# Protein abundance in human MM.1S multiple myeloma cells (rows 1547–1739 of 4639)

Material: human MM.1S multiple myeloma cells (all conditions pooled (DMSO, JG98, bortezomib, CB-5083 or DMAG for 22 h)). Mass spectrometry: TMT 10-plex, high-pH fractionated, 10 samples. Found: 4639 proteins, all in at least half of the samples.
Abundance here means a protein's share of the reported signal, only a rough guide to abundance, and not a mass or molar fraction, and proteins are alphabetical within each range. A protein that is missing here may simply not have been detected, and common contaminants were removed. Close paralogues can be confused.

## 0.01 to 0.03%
{"gene name": "ABCB8", "protein id": "Q9NUT2", "protein": "Mitochondrial potassium channel ATP-binding subunit"}
{"gene name": "ACAA1", "protein id": "P09110", "protein": "3-ketoacyl-CoA thiolase, peroxisomal"}
{"gene name": "ACAP1", "protein id": "Q15027", "protein": "Arf-GAP with coiled-coil, ANK repeat and PH domain-containing protein 1"}
{"gene name": "ACOT9", "protein id": "Q9Y305", "protein": "Acyl-coenzyme A thioesterase 9, mitochondrial"}
{"gene name": "ADNP", "protein id": "Q9H2P0", "protein": "Activity-dependent neuroprotector homeobox protein"}
{"gene name": "AK4", "protein id": "P27144", "protein": "Adenylate kinase 4, mitochondrial"}
{"gene name": "ALDH6A1", "protein id": "Q02252", "protein": "Methylmalonate-semialdehyde/malonate-semialdehyde dehydrogenase [acylating], mitochondrial"}
{"gene name": "ANKHD1", "protein id": "Q8IWZ3", "protein": "Ankyrin repeat and KH domain-containing protein 1"}
{"gene name": "ANKRD44", "protein id": "Q8N8A2", "protein": "Serine/threonine-protein phosphatase 6 regulatory ankyrin repeat subunit B"}
{"gene name": "ARFGEF2", "protein id": "Q9Y6D5", "protein": "Brefeldin A-inhibited guanine nucleotide-exchange protein 2"}
{"gene name": "ARID2", "protein id": "Q68CP9", "protein": "AT-rich interactive domain-containing protein 2"}
{"gene name": "ARMCX3", "protein id": "Q9UH62", "protein": "Armadillo repeat-containing X-linked protein 3"}
{"gene name": "ARPC4", "protein id": "P59998", "protein": "Actin-related protein 2/3 complex subunit 4"}
{"gene name": "ASAH1", "protein id": "Q13510", "protein": "Acid ceramidase"}
{"gene name": "BDH1", "protein id": "Q02338", "protein": "D-beta-hydroxybutyrate dehydrogenase, mitochondrial"}
{"gene name": "BLMH", "protein id": "Q13867", "protein": "Bleomycin hydrolase"}
{"gene name": "C8orf33", "protein id": "Q9H7E9", "protein": "UPF0488 protein C8orf33"}
{"gene name": "CARHSP1", "protein id": "Q9Y2V2", "protein": "Calcium-regulated heat-stable protein 1"}
{"gene name": "CBR4", "protein id": "Q8N4T8", "protein": "3-oxoacyl-[acyl-carrier-protein] reductase"}
{"gene name": "CD47", "protein id": "Q08722", "protein": "Leukocyte surface antigen CD47"}
{"gene name": "CKS1B", "protein id": "P61024", "protein": "Cyclin-dependent kinases regulatory subunit 1"}
{"gene name": "CLNS1A", "protein id": "P54105", "protein": "Methylosome subunit pICln"}
{"gene name": "CLPB", "protein id": "Q9H078", "protein": "Mitochondrial disaggregase"}
{"gene name": "COA7", "protein id": "Q96BR5", "protein": "Cytochrome c oxidase assembly factor 7"}
{"gene name": "COX7A2", "protein id": "P14406", "protein": "Cytochrome c oxidase subunit 7A2, mitochondrial"}
{"gene name": "CTBP1", "protein id": "Q13363", "protein": "C-terminal-binding protein 1"}
{"gene name": "CTSC", "protein id": "P53634", "protein": "Dipeptidyl peptidase 1"}
{"gene name": "CUL4A", "protein id": "Q13619", "protein": "Cullin-4A"}
{"gene name": "DBT", "protein id": "P11182", "protein": "Lipoamide acyltransferase component of branched-chain alpha-keto acid dehydrogenase complex, mitochondrial"}
{"gene name": "DCUN1D1", "protein id": "Q96GG9", "protein": "DCN1-like protein 1"}
{"gene name": "DCXR", "protein id": "Q7Z4W1", "protein": "L-xylulose reductase"}
{"gene name": "DDX51", "protein id": "Q8N8A6", "protein": "ATP-dependent RNA helicase DDX51"}
{"gene name": "DHX38", "protein id": "Q92620", "protein": "Pre-mRNA-splicing factor ATP-dependent RNA helicase PRP16"}
{"gene name": "DIS3", "protein id": "Q9Y2L1", "protein": "Exosome complex exonuclease RRP44"}
{"gene name": "DNPH1", "protein id": "O43598", "protein": "5-hydroxymethyl-dUMP N-hydrolase"}
{"gene name": "DNTTIP2", "protein id": "Q5QJE6", "protein": "Deoxynucleotidyltransferase terminal-interacting protein 2"}
{"gene name": "DUS1L", "protein id": "Q6P1R4", "protein": "tRNA-dihydrouridine(16/17) synthase [NAD(P)(+)]-like"}
{"gene name": "EARS2", "protein id": "Q5JPH6", "protein": "Nondiscriminating glutamyl-tRNA synthetase EARS2, mitochondrial"}
{"gene name": "ECI2", "protein id": "O75521", "protein": "Enoyl-CoA delta isomerase 2"}
{"gene name": "EHD1", "protein id": "Q9H4M9", "protein": "EH domain-containing protein 1"}
{"gene name": "EIF2B4", "protein id": "Q9UI10", "protein": "Translation initiation factor eIF2B subunit delta"}
{"gene name": "EIF3F", "protein id": "O00303", "protein": "Eukaryotic translation initiation factor 3 subunit F"}
{"gene name": "EIF3G", "protein id": "O75821", "protein": "Eukaryotic translation initiation factor 3 subunit G"}
{"gene name": "EIF4A2", "protein id": "Q14240", "protein": "Eukaryotic initiation factor 4A-II"}
{"gene name": "ESF1", "protein id": "Q9H501", "protein": "ESF1 homolog"}
{"gene name": "FAM50A", "protein id": "Q14320", "protein": "Protein FAM50A"}
{"gene name": "FKBP15", "protein id": "Q5T1M5", "protein": "FK506-binding protein 15"}
{"gene name": "GALM", "protein id": "Q96C23", "protein": "Galactose mutarotase"}
{"gene name": "GAR1", "protein id": "Q9NY12", "protein": "H/ACA ribonucleoprotein complex subunit 1"}
{"gene name": "GEMIN5", "protein id": "Q8TEQ6", "protein": "Gem-associated protein 5"}
{"gene name": "GGA1", "protein id": "Q9UJY5", "protein": "ADP-ribosylation factor-binding protein GGA1"}
{"gene name": "GLG1", "protein id": "Q92896", "protein": "Golgi apparatus protein 1"}
{"gene name": "GOLM1", "protein id": "Q8NBJ4", "protein": "Golgi membrane protein 1"}
{"gene name": "GPATCH4", "protein id": "Q5T3I0", "protein": "G patch domain-containing protein 4"}
{"gene name": "GPKOW", "protein id": "Q92917", "protein": "G-patch domain and KOW motifs-containing protein"}
{"gene name": "GPS1", "protein id": "Q13098", "protein": "COP9 signalosome complex subunit 1"}
{"gene name": "GRK2", "protein id": "P25098", "protein": "Beta-adrenergic receptor kinase 1"}
{"gene name": "HCCS", "protein id": "P53701", "protein": "Holocytochrome c-type synthase"}
{"gene name": "HEBP1", "protein id": "Q9NRV9", "protein": "Heme-binding protein 1"}
{"gene name": "HLA-C", "protein id": "P10321", "protein": "HLA class I histocompatibility antigen, C alpha chain"}
{"gene name": "HMGCL", "protein id": "P35914", "protein": "Hydroxymethylglutaryl-CoA lyase, mitochondrial"}
{"gene name": "HMGN5", "protein id": "P82970", "protein": "High mobility group nucleosome-binding domain-containing protein 5"}
{"gene name": "HOMER3", "protein id": "Q9NSC5", "protein": "Homer protein homolog 3"}
{"gene name": "IDE", "protein id": "P14735", "protein": "Insulin-degrading enzyme"}
{"gene name": "IDH3B", "protein id": "O43837", "protein": "Isocitrate dehydrogenase [NAD] subunit beta, mitochondrial"}
{"gene name": "INTS13", "protein id": "Q9NVM9", "protein": "Integrator complex subunit 13"}
{"gene name": "ITM2C", "protein id": "Q9NQX7", "protein": "Integral membrane protein 2C"}
{"gene name": "IWS1", "protein id": "Q96ST2", "protein": "Protein IWS1 homolog"}
{"gene name": "JAK1", "protein id": "P23458", "protein": "Tyrosine-protein kinase JAK1"}
{"gene name": "KDM2A", "protein id": "Q9Y2K7", "protein": "Lysine-specific demethylase 2A"}
{"gene name": "KNOP1", "protein id": "Q1ED39", "protein": "Lysine-rich nucleolar protein 1"}
{"gene name": "KPNA2", "protein id": "P52292", "protein": "Importin subunit alpha-1"}
{"gene name": "KPNA6", "protein id": "O60684", "protein": "Importin subunit alpha-7"}
{"gene name": "LARP4", "protein id": "Q71RC2", "protein": "La-related protein 4"}
{"gene name": "LARS2", "protein id": "Q15031", "protein": "Leucine--tRNA ligase, mitochondrial"}
{"gene name": "LAS1L", "protein id": "Q9Y4W2", "protein": "Ribosomal biogenesis protein LAS1L"}
{"gene name": "LCP2", "protein id": "Q13094", "protein": "Lymphocyte cytosolic protein 2"}
{"gene name": "LIMD1", "protein id": "Q9UGP4", "protein": "LIM domain-containing protein 1"}
{"gene name": "LMAN2", "protein id": "Q12907", "protein": "Vesicular integral-membrane protein VIP36"}
{"gene name": "LSM6", "protein id": "P62312", "protein": "U6 snRNA-associated Sm-like protein LSm6"}
{"gene name": "LSM7", "protein id": "Q9UK45", "protein": "U6 snRNA-associated Sm-like protein LSm7"}
{"gene name": "LYRM7", "protein id": "Q5U5X0", "protein": "Complex III assembly factor LYRM7"}
{"gene name": "LZTFL1", "protein id": "Q9NQ48", "protein": "Leucine zipper transcription factor-like protein 1"}
{"gene name": "MAGT1", "protein id": "Q9H0U3", "protein": "Dolichyl-diphosphooligosaccharide--protein glycosyltransferase subunit MAGT1"}
{"gene name": "MAPK1", "protein id": "P28482", "protein": "Mitogen-activated protein kinase 1"}
{"gene name": "MCMBP", "protein id": "Q9BTE3", "protein": "Mini-chromosome maintenance complex-binding protein"}
{"gene name": "MESD", "protein id": "Q14696", "protein": "LRP chaperone MESD"}
{"gene name": "MIA2", "protein id": "Q96PC5", "protein": "Melanoma inhibitory activity protein 2"}
{"gene name": "MIX23", "protein id": "Q4VC31", "protein": "Protein MIX23"}
{"gene name": "MPHOSPH10", "protein id": "O00566", "protein": "U3 small nucleolar ribonucleoprotein protein MPP10"}
{"gene name": "MRPL15", "protein id": "Q9P015", "protein": "Large ribosomal subunit protein uL15m"}
{"gene name": "MRPL2", "protein id": "Q5T653", "protein": "Large ribosomal subunit protein uL2m"}
{"gene name": "MRPL22", "protein id": "Q9NWU5", "protein": "Large ribosomal subunit protein uL22m"}
{"gene name": "MRPS34", "protein id": "P82930", "protein": "Small ribosomal subunit protein mS34"}
{"gene name": "MT-ATP8", "protein id": "P03928", "protein": "ATP synthase F(0) complex subunit 8"}
{"gene name": "MYO1D", "protein id": "O94832", "protein": "Unconventional myosin-Id"}
{"gene name": "NAGK", "protein id": "Q9UJ70", "protein": "N-acetyl-D-glucosamine kinase"}
{"gene name": "NAPG", "protein id": "Q99747", "protein": "Gamma-soluble NSF attachment protein"}
{"gene name": "NAXE", "protein id": "Q8NCW5", "protein": "NAD(P)H-hydrate epimerase"}
{"gene name": "NCKAP1L", "protein id": "P55160", "protein": "Nck-associated protein 1-like"}
{"gene name": "NDUFA10", "protein id": "O95299", "protein": "NADH dehydrogenase [ubiquinone] 1 alpha subcomplex subunit 10, mitochondrial"}
{"gene name": "NDUFB5", "protein id": "O43674", "protein": "NADH dehydrogenase [ubiquinone] 1 beta subcomplex subunit 5, mitochondrial"}
{"gene name": "NFATC2", "protein id": "Q13469", "protein": "Nuclear factor of activated T-cells, cytoplasmic 2"}
{"gene name": "NIPBL", "protein id": "Q6KC79", "protein": "Nipped-B-like protein"}
{"gene name": "NOP10", "protein id": "Q9NPE3", "protein": "H/ACA ribonucleoprotein complex subunit 3"}
{"gene name": "NSA2", "protein id": "O95478", "protein": "Ribosome biogenesis protein NSA2 homolog"}
{"gene name": "NSUN5", "protein id": "Q96P11", "protein": "28S rRNA (cytosine-C(5))-methyltransferase"}
{"gene name": "NUP50", "protein id": "Q9UKX7", "protein": "Nuclear pore complex protein Nup50"}
{"gene name": "NUP88", "protein id": "Q99567", "protein": "Nuclear pore complex protein Nup88"}
{"gene name": "NXF1", "protein id": "Q9UBU9", "protein": "Nuclear RNA export factor 1"}
{"gene name": "OSTF1", "protein id": "Q92882", "protein": "Osteoclast-stimulating factor 1"}
{"gene name": "OXSM", "protein id": "Q9NWU1", "protein": "3-oxoacyl-[acyl-carrier-protein] synthase, mitochondrial"}
{"gene name": "PAFAH1B1", "protein id": "P43034", "protein": "Platelet-activating factor acetylhydrolase IB subunit beta"}
{"gene name": "PCCA", "protein id": "P05165", "protein": "Propionyl-CoA carboxylase alpha chain, mitochondrial"}
{"gene name": "PCM1", "protein id": "Q15154", "protein": "Pericentriolar material 1 protein"}
{"gene name": "PCMT1", "protein id": "P22061", "protein": "Protein-L-isoaspartate(D-aspartate) O-methyltransferase"}
{"gene name": "PEA15", "protein id": "Q15121", "protein": "Astrocytic phosphoprotein PEA-15"}
{"gene name": "PEPD", "protein id": "P12955", "protein": "Xaa-Pro dipeptidase"}
{"gene name": "PFDN4", "protein id": "Q9NQP4", "protein": "Prefoldin subunit 4"}
{"gene name": "PFN2", "protein id": "P35080", "protein": "Profilin-2"}
{"gene name": "PGAM5", "protein id": "Q96HS1", "protein": "Serine/threonine-protein phosphatase PGAM5, mitochondrial"}
{"gene name": "PGRMC1", "protein id": "O00264", "protein": "Membrane-associated progesterone receptor component 1"}
{"gene name": "PLRG1", "protein id": "O43660", "protein": "Pleiotropic regulator 1"}
{"gene name": "POFUT1", "protein id": "Q9H488", "protein": "GDP-fucose protein O-fucosyltransferase 1"}
{"gene name": "POLDIP3", "protein id": "Q9BY77", "protein": "Polymerase delta-interacting protein 3"}
{"gene name": "POLR1E", "protein id": "Q9GZS1", "protein": "DNA-directed RNA polymerase I subunit RPA49"}
{"gene name": "POP1", "protein id": "Q99575", "protein": "Ribonucleases P/MRP protein subunit POP1"}
{"gene name": "PPP6R3", "protein id": "Q5H9R7", "protein": "Serine/threonine-protein phosphatase 6 regulatory subunit 3"}
{"gene name": "PQBP1", "protein id": "O60828", "protein": "Polyglutamine-binding protein 1"}
{"gene name": "PRIM1", "protein id": "P49642", "protein": "DNA primase small subunit"}
{"gene name": "PRKACA", "protein id": "P17612", "protein": "cAMP-dependent protein kinase catalytic subunit alpha"}
{"gene name": "PRMT1", "protein id": "Q99873", "protein": "Protein arginine N-methyltransferase 1"}
{"gene name": "PSMB1", "protein id": "P20618", "protein": "Proteasome subunit beta type-1"}
{"gene name": "PSMD7", "protein id": "P51665", "protein": "26S proteasome non-ATPase regulatory subunit 7"}
{"gene name": "PTPN1", "protein id": "P18031", "protein": "Tyrosine-protein phosphatase non-receptor type 1"}
{"gene name": "PUM1", "protein id": "Q14671", "protein": "Pumilio homolog 1"}
{"gene name": "PURA", "protein id": "Q00577", "protein": "Transcriptional activator protein Pur-alpha"}
{"gene name": "PUS7", "protein id": "Q96PZ0", "protein": "Pseudouridylate synthase 7 homolog"}
{"gene name": "RAB3GAP2", "protein id": "Q9H2M9", "protein": "Rab3 GTPase-activating protein non-catalytic subunit"}
{"gene name": "RALA", "protein id": "P11233", "protein": "Ras-related protein Ral-A"}
{"gene name": "RAP1GDS1", "protein id": "P52306", "protein": "Rap1 GTPase-GDP dissociation stimulator 1"}
{"gene name": "RBM8A", "protein id": "Q9Y5S9", "protein": "RNA-binding protein 8A"}
{"gene name": "RFX5", "protein id": "P48382", "protein": "DNA-binding protein RFX5"}
{"gene name": "RO60", "protein id": "P10155", "protein": "RNA-binding protein RO60"}
{"gene name": "RPS6KA1", "protein id": "Q15418", "protein": "Ribosomal protein S6 kinase alpha-1"}
{"gene name": "RRP15", "protein id": "Q9Y3B9", "protein": "RRP15-like protein"}
{"gene name": "RTCA", "protein id": "O00442", "protein": "RNA 3'-terminal phosphate cyclase"}
{"gene name": "SAFB2", "protein id": "Q14151", "protein": "Scaffold attachment factor B2"}
{"gene name": "SCYL1", "protein id": "Q96KG9", "protein": "N-terminal kinase-like protein"}
{"gene name": "SDAD1", "protein id": "Q9NVU7", "protein": "Protein SDA1 homolog"}
{"gene name": "SDC1", "protein id": "P18827", "protein": "Syndecan-1"}
{"gene name": "SDF2L1", "protein id": "Q9HCN8", "protein": "Stromal cell-derived factor 2-like protein 1"}
{"gene name": "SH3GL1", "protein id": "Q99961", "protein": "Endophilin-A2"}
{"gene name": "SIN3A", "protein id": "Q96ST3", "protein": "Paired amphipathic helix protein Sin3a"}
{"gene name": "SLC1A4", "protein id": "P43007", "protein": "Neutral amino acid transporter A"}
{"gene name": "SLC7A5", "protein id": "Q01650", "protein": "Large neutral amino acids transporter small subunit 1"}
{"gene name": "SNAP23", "protein id": "O00161", "protein": "Synaptosomal-associated protein 23"}
{"gene name": "SPATS2", "protein id": "Q86XZ4", "protein": "Spermatogenesis-associated serine-rich protein 2"}
{"gene name": "SPATS2L", "protein id": "Q9NUQ6", "protein": "SPATS2-like protein"}
{"gene name": "SPCS1", "protein id": "Q9Y6A9", "protein": "Signal peptidase complex subunit 1"}
{"gene name": "SRSF10", "protein id": "O75494", "protein": "Serine/arginine-rich splicing factor 10"}
{"gene name": "STAU1", "protein id": "O95793", "protein": "Double-stranded RNA-binding protein Staufen homolog 1"}
{"gene name": "TBCE", "protein id": "Q15813", "protein": "Tubulin-specific chaperone E"}
{"gene name": "TBRG4", "protein id": "Q969Z0", "protein": "FAST kinase domain-containing protein 4"}
{"gene name": "TFG", "protein id": "Q92734", "protein": "Protein TFG"}
{"gene name": "THOC1", "protein id": "Q96FV9", "protein": "THO complex subunit 1"}
{"gene name": "THUMPD1", "protein id": "Q9NXG2", "protein": "THUMP domain-containing protein 1"}
{"gene name": "TM9SF2", "protein id": "Q99805", "protein": "Transmembrane 9 superfamily member 2"}
{"gene name": "TMEM109", "protein id": "Q9BVC6", "protein": "Voltage-gated monoatomic cation channel TMEM109"}
{"gene name": "TMX2", "protein id": "Q9Y320", "protein": "Thioredoxin-related transmembrane protein 2"}
{"gene name": "TOMM5", "protein id": "Q8N4H5", "protein": "Mitochondrial import receptor subunit TOM5 homolog"}
{"gene name": "TRMT112", "protein id": "Q9UI30", "protein": "Multifunctional methyltransferase subunit TRM112-like protein"}
{"gene name": "TRMT6", "protein id": "Q9UJA5", "protein": "tRNA (adenine(58)-N(1))-methyltransferase non-catalytic subunit TRM6"}
{"gene name": "TSNAX", "protein id": "Q99598", "protein": "Translin-associated protein X"}
{"gene name": "TSTD1", "protein id": "Q8NFU3", "protein": "Thiosulfate:glutathione sulfurtransferase"}
{"gene name": "TTLL12", "protein id": "Q14166", "protein": "Tubulin--tyrosine ligase-like protein 12"}
{"gene name": "TXNDC12", "protein id": "O95881", "protein": "Thioredoxin domain-containing protein 12"}
{"gene name": "UBA5", "protein id": "Q9GZZ9", "protein": "Ubiquitin-like modifier-activating enzyme 5"}
{"gene name": "UBFD1", "protein id": "O14562", "protein": "Ubiquitin domain-containing protein UBFD1"}
{"gene name": "UBQLN1", "protein id": "Q9UMX0", "protein": "Ubiquilin-1"}
{"gene name": "UFL1", "protein id": "O94874", "protein": "E3 UFM1-protein ligase 1"}
{"gene name": "UTP11", "protein id": "Q9Y3A2", "protein": "Probable U3 small nucleolar RNA-associated protein 11"}
{"gene name": "UTP15", "protein id": "Q8TED0", "protein": "U3 small nucleolar RNA-associated protein 15 homolog"}
{"gene name": "WASF2", "protein id": "Q9Y6W5", "protein": "Actin-binding protein WASF2"}
{"gene name": "WASHC2A", "protein id": "Q641Q2", "protein": "WASH complex subunit 2A"}
{"gene name": "WDR43", "protein id": "Q15061", "protein": "WD repeat-containing protein 43"}
{"gene name": "YLPM1", "protein id": "P49750", "protein": "YLP motif-containing protein 1"}
{"gene name": "YME1L1", "protein id": "Q96TA2", "protein": "ATP-dependent zinc metalloprotease YME1L1"}
{"gene name": "ZC3H14", "protein id": "Q6PJT7", "protein": "Zinc finger CCCH domain-containing protein 14"}
{"gene name": "ZMPSTE24", "protein id": "O75844", "protein": "CAAX prenyl protease 1 homolog"}
{"gene name": "ZNF207", "protein id": "O43670", "protein": "BUB3-interacting and GLEBS motif-containing protein ZNF207"}
{"gene name": "ZNF326", "protein id": "Q5BKZ1", "protein": "DBIRD complex subunit ZNF326"}
{"gene name": "ZW10", "protein id": "O43264", "protein": "Centromere/kinetochore protein zw10 homolog"}